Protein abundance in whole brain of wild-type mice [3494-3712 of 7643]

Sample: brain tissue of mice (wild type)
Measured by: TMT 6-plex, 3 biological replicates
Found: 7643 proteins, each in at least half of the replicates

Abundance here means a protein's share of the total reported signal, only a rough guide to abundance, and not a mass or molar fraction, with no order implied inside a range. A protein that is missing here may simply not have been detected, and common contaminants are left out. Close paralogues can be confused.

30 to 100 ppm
symbol,accession,protein_name
Acox3,Q9EPL9,Peroxisomal acyl-coenzyme A oxidase 3
Adarb1,Q91ZS8,Double-stranded RNA-specific editase 1
Adprs,Q8CG72,ADP-ribosylhydrolase ARH3
Aktip,Q64362,AKT-interacting protein
Aldh3b1,Q80VQ0,Aldehyde dehydrogenase family 3 member B1
Alpl,B7XGA6,Alkaline phosphatase
Amacr,O09174,Alpha-methylacyl-CoA racemase
Ano10,Q8BH79,Anoctamin-10
Anp32e,P97822,Acidic leucine-rich nuclear phosphoprotein 32 family member E
Aprt,P08030,Adenine phosphoribosyltransferase
Arfgap3,Q9D8S3,ADP-ribosylation factor GTPase-activating protein 3
Arhgap25,Q8BYW1,Rho GTPase-activating protein 25
Arhgef10,Q3UGZ6,Putative uncharacterized protein
Arpc1b,Q91Z25,Arpc1b protein
Astn2,Q80Z10,Astrotactin-2
Atg5,Q99J83,Autophagy protein 5
Bag1,F6TCF9,BAG family molecular chaperone regulator 1
Bcat2,O35855,"Branched-chain-amino-acid aminotransferase, mitochondrial"
Bloc1s1,O55102,Biogenesis of lysosome-related organelles complex 1 subunit 1
Bsdc1,Q80Y55,BSD domain-containing protein 1
Btf3,Q64152,Transcription factor BTF3
C2cd4c,Q5HZI2,C2 calcium-dependent domain-containing protein 4C
Camlg,P49070,Guided entry of tail-anchored proteins factor CAMLG
Cdc23,Q8BGZ4,Cell division cycle protein 23 homolog
Cdh11,P55288,Cadherin-11
Cdk18,Q0VDL6,PCTAIRE-motif protein kinase 3
Cdkn2aip,Q8BI72,CDKN2A-interacting protein
Cherp,G5E8I8,Calcium homeostasis endoplasmic reticulum protein
Chgb,P16014,Secretogranin-1
Clic4,Q9QYB1,Chloride intracellular channel protein 4
Cnr1,P47746,Cannabinoid receptor 1
Cog2,Q921L5,Conserved oligomeric Golgi complex subunit 2
Cog5,Q8C0L8,Conserved oligomeric Golgi complex subunit 5
Col4a2,P08122,Collagen alpha-2(IV) chain
Cops8,Q8VBV7,COP9 signalosome complex subunit 8
Copz1,Q542M2,"Coatomer protein complex, subunit zeta 1, isoform CRA_c"
Coq7,Q3TYT1,Ubiquinone biosynthesis protein COQ7 homolog
Cpped1,Q8BFS6,Serine/threonine-protein phosphatase CPPED1
Cpsf3,Q3U057,Putative uncharacterized protein
Cryl1,A7VMV2,"Crystallin, lamda 1, isoform CRA_a"
Csad,Q9DBE0,Cysteine sulfinic acid decarboxylase
Ctps2,P70303,CTP synthase 2
Ctr9,Q62018,RNA polymerase-associated protein CTR9 homolog
Cttnbp2nl,Q99LJ0,CTTNBP2 N-terminal-like protein
Cyb5a,Q544Z9,"Cytochrome b-5, isoform CRA_d"
D17h6s53e,Q9Z1R4,Uncharacterized protein C6orf47 homolog
Dact3,Q0PHV7,Dapper homolog 3
Dennd4b,Q3U1Y4,DENN domain-containing protein 4B
Depdc5,P61460,GATOR1 complex protein DEPDC5
Dhx57,Q6P5D3,Putative ATP-dependent RNA helicase DHX57
Dis3,Q9CSH3,Exosome complex exonuclease RRP44
Dmac2l,Q9CRA7,"ATP synthase subunit s, mitochondrial"
Dnajb14,Q149L6,DnaJ homolog subfamily B member 14
Dock11,A2AF47,Dedicator of cytokinesis protein 11
Dop1b,Q3UHQ6,Protein DOP1B
Dpp8,Q80YA7,Dipeptidyl peptidase 8
Dtnb,G3UYM7,Dystrobrevin
Edc3,Q8K2D3,Enhancer of mRNA-decapping protein 3
Eefsec,Q3TAF0,Putative uncharacterized protein
Ehd2,Q8BH64,EH domain-containing protein 2
Eif2b5,Q8CHW4,Translation initiation factor eIF2B subunit epsilon
Eipr1,Q8K0G5,EARP and GARP complex-interacting protein 1
Epb4.1l4b,A2ALK6,Band 4.1-like protein 4B
Ephb1,Q8CBF3,Ephrin type-B receptor 1
Fam184a,E9PW83,Protein Fam184a
Fbll1,Q80WS3,RNA 2'-O-methyltransferase FBLL1
Fbxo7,Q3U7U3,F-box only protein 7
Fnta,Q541Z2,Putative uncharacterized protein
Frrs1l,B1AXV0,DOMON domain-containing protein FRRS1L
Gabrd,Q14AH9,"Gamma-aminobutyric acid (GABA-A) receptor, subunit delta"
Galnt2,Q3UM52,Putative uncharacterized protein
Ganc,A2AQJ8,Neutral alpha-glucosidase C
Gba2,Q69ZF3,Non-lysosomal glucosylceramidase
Gcat,O88986,"2-amino-3-ketobutyrate coenzyme A ligase, mitochondrial"
Gcc1,Q9D4H2,GRIP and coiled-coil domain-containing protein 1
Get1,Q8K0D7,Guided entry of tail-anchored proteins factor 1
Glrx5,Q80Y14,"Glutaredoxin-related protein 5, mitochondrial"
Gnai3,Q3TJH1,Putative uncharacterized protein
Gng4,P50153,Guanine nucleotide-binding protein G(I)/G(S)/G(O) subunit gamma-4
Golga7,Q91W53,Golgin subfamily A member 7
Gpr37l1,Q99JG2,G-protein coupled receptor 37-like 1
Gpt,Q8QZR5,Alanine aminotransferase 1
Hdhd3,Q9CYW4,Haloacid dehalogenase-like hydrolase domain-containing protein 3
Hexa,P29416,Beta-hexosaminidase subunit alpha
Hmg20a,Q9DC33,High mobility group protein 20A
Igbp1,Q61249,Immunoglobulin-binding protein 1
Ildr2,B5TVM2,Immunoglobulin-like domain-containing receptor 2
Ilkap,Q8R0F6,Integrin-linked kinase-associated serine/threonine phosphatase 2C
Impdh1,F7DEU6,Inosine-5'-monophosphate dehydrogenase
Irf2bpl,Q8K3X4,Probable E3 ubiquitin-protein ligase IRF2BPL
Jcad,Q5DTX6,Junctional cadherin 5-associated protein
Kcnab1,P63143,Voltage-gated potassium channel subunit beta-1
Kcnip4,Q6PHZ8,Kv channel-interacting protein 4
Kcnj3,P63250,G protein-activated inward rectifier potassium channel 1
Lactb2,Q99KR3,Endoribonuclease LACTB2
Ldah,Q8BVA5,Lipid droplet-associated hydrolase
Lgals1,P16045,Galectin-1
Maged1,Q3UIL5,Putative uncharacterized protein
Map4k3,E9QNE9,Mitogen-activated protein kinase kinase kinase kinase
Mboat7,Q8CHK3,Membrane-bound acylglycerophosphatidylinositol O-acyltransferase MBOAT7
Mcf2l,E9PXE2,Guanine nucleotide exchange factor DBS
Mesd,Q9ERE7,LRP chaperone MESD
Metap2,Q3UI33,Methionine aminopeptidase 2
Mlf2,Q3UNV7,Putative uncharacterized protein
Mrpl28,Q9D1B9,Large ribosomal subunit protein bL28m
Mrpl40,Q9Z2Q5,Large ribosomal subunit protein mL40
Mrpl41,Q9CQN7,Large ribosomal subunit protein mL41
Mrps12,O35680,Small ribosomal subunit protein uS12m
Mrps25,Q9D125,Small ribosomal subunit protein mS25
Mrps6,P58064,Small ribosomal subunit protein bS6m
Mtss2,Q6P9S0,Protein MTSS 2
Mydgf,Q9CPT4,Myeloid-derived growth factor
Myg1,Q8R038,Melanocyte proliferating gene 1
Myl6b,Q8CI43,Myosin light chain 6B
Nectin1,Q9JKF6,Nectin-1
Nfia,Q02780,Nuclear factor 1 A-type
Ngly1,Q9JI78,Peptide-N(4)-(N-acetyl-beta-glucosaminyl)asparagine amidase
Nkrf,Q8BY02,NF-kappa-B-repressing factor
Nme3,Q9WV85,Nucleoside diphosphate kinase 3
Nrn1,D3Z4E2,Neuritin
Nsg1,Q62092,Neuronal vesicle trafficking-associated protein 1
Nucb2,P81117,Nucleobindin-2
Nudt16l1,Q8VHN8,Tudor-interacting repair regulator protein
Nudt2,P56380,Bis(5'-nucleosyl)-tetraphosphatase [asymmetrical]
Nudt9,Q8BVU5,"ADP-ribose pyrophosphatase, mitochondrial"
Nufip2,Q5F2E7,FMR1-interacting protein NUFIP2
Nup188,Q6ZQH8,Nucleoporin NUP188
Opalin,Q7M750,Opalin
Osbpl2,Q3TDA1,Oxysterol-binding protein
Otud7a,Q8R554,OTU domain-containing protein 7A
P03987,P03987,Ig gamma-3 chain C region
P33monox,Q9DBN4,Putative monooxygenase p33MONOX
Pacs2,E9Q7E9,Phosphofurin acidic cluster sorting protein 2
Pafah1b3,Q3TJC2,"Platelet-activating factor acetylhydrolase, isoform 1b, alpha1 subunit, isoform CRA_a"
Pak1ip1,Q9DCE5,p21-activated protein kinase-interacting protein 1
Pcm1,Q9R0L6,Pericentriolar material 1 protein
Pcp4l1,Q6W8Q3,Purkinje cell protein 4-like protein 1
Pde4a,B2RTL2,"Phosphodiesterase 4A, cAMP specific"
Pde6d,O55057,"Retinal rod rhodopsin-sensitive cGMP 3',5'-cyclic phosphodiesterase subunit delta"
Pde8b,E9Q4S1,"High affinity cAMP-specific and IBMX-insensitive 3',5'-cyclic phosphodiesterase 8B"
Pef1,Q8BFY6,Peflin
Pgam2,Q5NCI4,"Phosphoglycerate mutase 2, isoform CRA_b"
Phf2,Q9WTU0,Lysine-specific demethylase PHF2
Pkn1,P70268,Serine/threonine-protein kinase N1
Plin4,O88492,Perilipin-4
Pnkd,Q69ZP3,Probable thioesterase PNKD
Ppil1,Q3U0J1,Peptidyl-prolyl cis-trans isomerase
Ppp1r2,Q9DCL8,Protein phosphatase inhibitor 2
Ppp4r4,Q8C0Y0,Serine/threonine-protein phosphatase 4 regulatory subunit 4
Prex2,Q3LAC4,"Phosphatidylinositol 3,4,5-trisphosphate-dependent Rac exchanger 2 protein"
Prkaa2,Q8BRK8,5'-AMP-activated protein kinase catalytic subunit alpha-2
Prkg2,Q8C4R2,cGMP-dependent protein kinase
Prmt3,Q922H1,Protein arginine N-methyltransferase 3
Prpf4b,C7G3P2,MKIAA0536 protein
Prrc1,Q3UPH1,Protein PRRC1
Ptprm,Q68FM4,Ptprm protein
Q9CYI0,Q9CYI0,Protein Njmu-R1
R3hdm2,Q80TM6,R3H domain-containing protein 2
Rab3ip,Q68EF0,Rab-3A-interacting protein
Rab9,Q0PD48,"MCG116026, isoform CRA_a"
Rad23a,Q8CAP3,Rad23a protein
Rad50,P70388,DNA repair protein RAD50
Rgs10,Q32MD7,Regulator of G-protein signalling 10
Rgs7bp,Q8BQP9,Regulator of G-protein signaling 7-binding protein
Rpap3,Q9D706,RNA polymerase II-associated protein 3
Rplp1,Q58E35,Large ribosomal subunit protein P1
Rraga,Q80X95,Ras-related GTP-binding protein A
Rsl1d1,Q3UL54,Putative uncharacterized protein
S100a6,Q545I9,Protein S100
Scaf1,Q5U4C3,"Splicing factor, arginine/serine-rich 19"
Scrib,Q80U72,Protein scribble homolog
Sdf4,Q61112,45 kDa calcium-binding protein
Sec61a1,P61620,Protein transport protein Sec61 subunit alpha isoform 1
Serpina1e,Q00898,Alpha-1-antitrypsin 1-5
Serpinb9,O08797,Protein Serpinb9
Sf3a2,G3UVU2,Splicing factor 3A subunit 2
Sf3b6,P59708,Splicing factor 3B subunit 6
Shtn1,Q8K2Q9,Shootin-1
Slc30a1,Q60738,Proton-coupled zinc antiporter SLC30A1
Slc6a7,Q6PGE7,Sodium-dependent proline transporter
Smad4,P97471,Mothers against decapentaplegic homolog 4
Smim12,Q78RX3,Small integral membrane protein 12
Snx15,Q91WE1,Sorting nexin-15
Snx32,Q80ZJ7,Sorting nexin-32
Ssh2,Q5SW75,Protein phosphatase Slingshot homolog 2
Ssr3,Q4FK79,"Signal sequence receptor, gamma, isoform CRA_a"
Ston2,Q8BZ60,Stonin-2
Strada,Q3UUJ4,STE20-related kinase adapter protein alpha
Sun1,Q9D666,SUN domain-containing protein 1
Suox,Q8R086,"Sulfite oxidase, mitochondrial"
Svop,Q8BFT9,Synaptic vesicle 2-related protein
Tacc2,E9Q8T1,Transforming acidic coiled-coil-containing protein 2
Tanc1,Q0VGY8,Protein TANC1
Tbc1d13,Q3TZ63,"TBC1 domain family, member 13"
Tbc1d15,Q4TVN0,TBC1 domain family member 15
Tbcel,Q8C5W3,Tubulin-specific chaperone cofactor E-like protein
Tbck,Q8BM85,TBC domain-containing protein kinase-like protein
Tenm1,A2ANM0,Odd Oz/ten-m homolog 1 (Drosophila)
Tfip11,Q3UGE9,Tuftelin-interacting protein 11
Tgfbrap1,Q3UR70,Transforming growth factor-beta receptor-associated protein 1
Tm9sf4,Q8BH24,Transmembrane 9 superfamily member 4
Tmcc2,Q80W04,Transmembrane and coiled-coil domains protein 2
Tmem43,Q9DBS1,Transmembrane protein 43
Tpmt,O55060,Thiopurine S-methyltransferase
Trpv2,Q9WTR1,Transient receptor potential cation channel subfamily V member 2
Ttc19,Q8CC21,"Tetratricopeptide repeat protein 19, mitochondrial"
Txndc9,Q9CQ79,Thioredoxin domain-containing protein 9
U2af1,Q14C24,"MCG14259, isoform CRA_a"
Ube2z,Q3UE37,Ubiquitin-conjugating enzyme E2 Z
Uckl1,Q91YL3,Uridine-cytidine kinase-like 1
Uqcc1,Q9CWU6,Ubiquinol-cytochrome c reductase complex assembly factor 1
Uqcrh,P99028,"Cytochrome b-c1 complex subunit 6, mitochondrial"
Use1,E9Q496,Vesicle transport protein USE1
Vrk1,Q80X41,Serine/threonine-protein kinase VRK1
Wwox,Q91WL8,WW domain-containing oxidoreductase
Yes1,Q04736,Tyrosine-protein kinase Yes
Yy1,Q00899,Transcriptional repressor protein YY1
Zdhhc5,Q8VDZ4,Palmitoyltransferase ZDHHC5
Zfp706,B2RVQ7,Zinc finger protein 706